Title: PE 22:4_18:1

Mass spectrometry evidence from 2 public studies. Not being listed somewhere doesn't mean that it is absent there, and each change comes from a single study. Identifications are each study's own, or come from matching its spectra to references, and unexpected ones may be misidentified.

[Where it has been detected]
U2OS cells (Homo sapiens)  1 study
liver (Mus musculus)  1 study
brain (Mus musculus)  1 study